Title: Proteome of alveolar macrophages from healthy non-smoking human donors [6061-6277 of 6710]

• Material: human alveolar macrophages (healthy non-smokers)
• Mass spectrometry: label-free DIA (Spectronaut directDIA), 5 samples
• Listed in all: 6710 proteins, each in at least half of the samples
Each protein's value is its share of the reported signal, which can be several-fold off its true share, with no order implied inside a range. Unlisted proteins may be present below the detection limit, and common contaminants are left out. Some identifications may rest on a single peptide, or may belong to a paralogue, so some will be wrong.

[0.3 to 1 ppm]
gene,name
ABL1,Tyrosine-protein kinase ABL1
ANKRD29,Ankyrin repeat domain-containing protein 29
ARFIP2,Arfaptin-2
ATAD3B,ATPase family AAA domain-containing protein 3B
ATP13A2,Polyamine-transporting ATPase 13A2
C1QTNF3,Complement C1q tumor necrosis factor-related protein 3
C1RL,Complement C1r subcomponent-like protein
C3AR1,C3a anaphylatoxin chemotactic receptor
C3orf38,Uncharacterized protein C3orf38
C6orf89,Bombesin receptor-activated protein C6orf89
CARD6,Caspase recruitment domain-containing protein 6
CCDC28A,Coiled-coil domain-containing protein 28A
CD83,CD83 antigen
CDK1,Cyclin-dependent kinase 1
CDK14,Cyclin-dependent kinase 14
CEP95,Centrosomal protein of 95 kDa
CHPT1,Cholinephosphotransferase 1
CIMIP2B,Ciliary microtubule inner protein 2B
CLEC2B,C-type lectin domain family 2 member B
CLK3,Dual specificity protein kinase CLK3
CNST,Consortin
COPRS,Coordinator of PRMT5 and differentiation stimulator
CPA1/CPB1,Carboxypeptidase A1
CSNK1G3,Casein kinase I isoform gamma-3
DAPK3/DAPK2,Death-associated protein kinase 3
DCAF11,DDB1- and CUL4-associated factor 11
DENND1A,DENN domain-containing protein 1A
DNAI1,Dynein axonemal intermediate chain 1
DNAJC21,DnaJ homolog subfamily C member 21
DNTTIP1,Deoxynucleotidyltransferase terminal-interacting protein 1
DPP8,Dipeptidyl peptidase 8
DYM,Dymeclin
DYNC2H1,Cytoplasmic dynein 2 heavy chain 1
ELP2,Elongator complex protein 2
ELP4,Elongator complex protein 4
EP300,Histone acetyltransferase p300
FADS1,Acyl-CoA (8-3)-desaturase
FGL2,Fibroleukin
GATC,"Glutamyl-tRNA(Gln) amidotransferase subunit C, mitochondrial"
GDF15,Growth/differentiation factor 15
GNGT2,Guanine nucleotide-binding protein G(I)/G(S)/G(O) subunit gamma-T2
GPALPP1,GPALPP motifs-containing protein 1
GPATCH11,G patch domain-containing protein 11
GSTM4,Glutathione S-transferase Mu 4
HEATR6,HEAT repeat-containing protein 6
HERC1,Probable E3 ubiquitin-protein ligase HERC1
HMSD,Serpin-like protein HMSD
HPR,Haptoglobin-related protein
IFT122,Intraflagellar transport protein 122 homolog
IL10,Interleukin-10
ISY1,Pre-mRNA-splicing factor ISY1 homolog
KALRN,Kalirin
KATNA1,Katanin p60 ATPase-containing subunit A1
KIF3B,Kinesin-like protein KIF3B
KMT2D,Histone-lysine N-methyltransferase 2D
KTI12,Protein KTI12 homolog
LIN7A/LIN7C,Protein lin-7 homolog A
LIPT2,"Octanoyl-[acyl-carrier-protein]:protein N-octanoyltransferase LIPT2, mitochondrial"
LRRN2,Leucine-rich repeat neuronal protein 2
LRWD1,Leucine-rich repeat and WD repeat-containing protein 1
MAFF,Transcription factor MafF
MAP3K4,Mitogen-activated protein kinase kinase kinase 4
MAPK1IP1L,MAPK-interacting and spindle-stabilizing protein-like
MAPK8,Mitogen-activated protein kinase 8
MDC1,Mediator of DNA damage checkpoint protein 1
MED14,Mediator of RNA polymerase II transcription subunit 14
MED30,Mediator of RNA polymerase II transcription subunit 30
MED6,Mediator of RNA polymerase II transcription subunit 6
MFGE8,Lactadherin
MGAM2,Probable maltase-glucoamylase 2
MGME1,Mitochondrial genome maintenance exonuclease 1
MKRN1,E3 ubiquitin-protein ligase makorin-1
MPG,DNA-3-methyladenine glycosylase
NAA35,"N-alpha-acetyltransferase 35, NatC auxiliary subunit"
NCOA4,Nuclear receptor coactivator 4
NFXL1,NF-X1-type zinc finger protein NFXL1
NIPA2,Magnesium transporter NIPA2
NKRF,NF-kappa-B-repressing factor
NSMCE2,E3 SUMO-protein ligase NSE2
ODAD1,Outer dynein arm-docking complex subunit 1
OGN,Mimecan
ORC4,Origin recognition complex subunit 4
P4HTM,Transmembrane prolyl 4-hydroxylase
PAN2,PAN2-PAN3 deadenylation complex catalytic subunit PAN2
PHAX,Phosphorylated adapter RNA export protein
PIK3R5,Phosphoinositide 3-kinase regulatory subunit 5
PLEKHB2,Pleckstrin homology domain-containing family B member 2
POLE3,DNA polymerase epsilon subunit 3
POLR3B,DNA-directed RNA polymerase III subunit RPC2
PREPL,Prolyl endopeptidase-like
PRKD3/PRKD2,Serine/threonine-protein kinase D3
PROCR,Endothelial protein C receptor
PRUNE1,Exopolyphosphatase PRUNE1
PTGDS,Prostaglandin-H2 D-isomerase
RANBP9,Ran-binding protein 9
RASGRP4,RAS guanyl-releasing protein 4
RBBP6,E3 ubiquitin-protein ligase RBBP6
RBKS,Ribokinase
RFC1,Replication factor C subunit 1
RIT1,GTP-binding protein Rit1
RNASE4,Ribonuclease 4
RNASE7,Ribonuclease 7
RNASEH2B,Ribonuclease H2 subunit B
RNF135,E3 ubiquitin-protein ligase RNF135
RNF25,E3 ubiquitin-protein ligase RNF25
RNGTT,mRNA-capping enzyme
RPUSD3,Mitochondrial mRNA pseudouridine synthase RPUSD3
RSBN1,Lysine-specific demethylase 9
RXRB,Retinoic acid receptor RXR-beta
SAA4,Serum amyloid A-4 protein
SAP30,Histone deacetylase complex subunit SAP30
SAT2,Thialysine N-epsilon-acetyltransferase
SCAP,Sterol regulatory element-binding protein cleavage-activating protein
SEMG1,Semenogelin-1
SERPINB10,Serpin B10
SLC39A9,Zinc transporter ZIP9
SMAD4,Mothers against decapentaplegic homolog 4
SMIM11,Small integral membrane protein 11
SPEN,Msx2-interacting protein
SPINT2,Kunitz-type protease inhibitor 2
SRR,Serine racemase
SULT1A3/SULT1A4,Sulfotransferase 1A3
SYNE2,Nesprin-2
TADA2B,Transcriptional adapter 2-beta
TAF8,Transcription initiation factor TFIID subunit 8
TASL,TLR adapter interacting with SLC15A4 on the lysosome
TCEAL4,Transcription elongation factor A protein-like 4
TEC,Tyrosine-protein kinase Tec
TELO2,Telomere length regulation protein TEL2 homolog
TMEM101,Transmembrane protein 101
TMEM263,Transmembrane protein 263
TMEM59,Transmembrane protein 59
TPRA1,Transmembrane protein adipocyte-associated 1
TRIM24,Transcription intermediary factor 1-alpha
TRPV4,Transient receptor potential cation channel subfamily V member 4
TSC22D4,TSC22 domain family protein 4
TSEN34,tRNA-splicing endonuclease subunit Sen34
TSTD1,Thiosulfate:glutathione sulfurtransferase
TTC4,Tetratricopeptide repeat protein 4
TUSC2,Tumor suppressor candidate 2
UNK,RING finger protein unkempt homolog
VWF,von Willebrand factor
ZBTB8OS,Protein archease
ZDHHC21,Palmitoyltransferase ZDHHC21
ZNF574,Zinc finger protein 574
ZNF740,Zinc finger protein 740

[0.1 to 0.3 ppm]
gene,description
AGTPBP1,Cytosolic carboxypeptidase 1
ARHGAP6,Rho GTPase-activating protein 6
ARV1,Protein ARV1
ATP4A,Potassium-transporting ATPase alpha chain 1
C8orf33,UPF0488 protein C8orf33
CADM1,Cell adhesion molecule 1
CEP350,Centrosome-associated protein 350
CEP63,Centrosomal protein of 63 kDa
CHN2,Beta-chimaerin
CIBAR2,CBY1-interacting BAR domain-containing protein 2
CLASRP,CLK4-associating serine/arginine rich protein
CLDN23,Claudin-23
CSF1,Macrophage colony-stimulating factor 1
CXCL5,C-X-C motif chemokine 5
CXXC1,CXXC-type zinc finger protein 1
DAGLA,Diacylglycerol lipase-alpha
DYNLRB2,Dynein light chain roadblock-type 2
EIF1AD,Probable RNA-binding protein EIF1AD
ENTPD5,Nucleoside diphosphate phosphatase ENTPD5
EPM2A,Laforin
ESF1,ESF1 homolog
ESRRB/ESRRA,Steroid hormone receptor ERR2
FLYWCH2,FLYWCH family member 2
GNA14,Guanine nucleotide-binding protein subunit alpha-14
GTDC1,tRNA-queuosine alpha-mannosyltransferase
HAAO,"3-hydroxyanthranilate 3,4-dioxygenase"
HAUS3,HAUS augmin-like complex subunit 3
HCFC2,Host cell factor 2
HSBP1,Heat shock factor-binding protein 1
HTRA1,Serine protease HTRA1
IFT81,Intraflagellar transport protein 81 homolog
KIFAP3,Kinesin-associated protein 3
LRRC14,Leucine-rich repeat-containing protein 14
LTBP1,Latent-transforming growth factor beta-binding protein 1
MAZ,Myc-associated zinc finger protein
MFSD3,Major facilitator superfamily domain-containing protein 3
MTCL2,Microtubule cross-linking factor 2
MTRF1,"Peptide chain release factor 1, mitochondrial"
NOTCH2,Neurogenic locus notch homolog protein 2
PAQR4,Progestin and adipoQ receptor family member 4
PDK4,"[Pyruvate dehydrogenase (acetyl-transferring)] kinase isozyme 4, mitochondrial"
PHAF1,Phagosome assembly factor 1
PKP3,Plakophilin-3
PUS7,Pseudouridylate synthase 7 homolog
RCHY1,RING finger and CHY zinc finger domain-containing protein 1
RFXAP,Regulatory factor X-associated protein
RSRC2,Arginine/serine-rich coiled-coil protein 2
SAP130,Histone deacetylase complex subunit SAP130
SENP3,Sentrin-specific protease 3
SETD1A,Histone-lysine N-methyltransferase SETD1A
SGMS2,Phosphatidylcholine:ceramide cholinephosphotransferase 2
SLAMF8,SLAM family member 8
SLC22A4,Solute carrier family 22 member 4
SLC25A28,Mitoferrin-2
SNIP1,Smad nuclear-interacting protein 1
SP140,Nuclear body protein SP140
SSNA1,Microtubule nucleation factor SSNA1
STARD5,StAR-related lipid transfer protein 5
STK17B,Serine/threonine-protein kinase 17B
STX2,Syntaxin-2
STXBP1,Syntaxin-binding protein 1
SYTL4,Synaptotagmin-like protein 4
TDG,G/T mismatch-specific thymine DNA glycosylase
TNFRSF10B,Tumor necrosis factor receptor superfamily member 10B
TTI1,TELO2-interacting protein 1 homolog
UNC5B,Netrin receptor UNC5B
UTP25,U3 small nucleolar RNA-associated protein 25 homolog
XIAP,E3 ubiquitin-protein ligase XIAP
ZBTB1,Zinc finger and BTB domain-containing protein 1
ZFYVE19,Abscission/NoCut checkpoint regulator
ZNF687,Zinc finger protein 687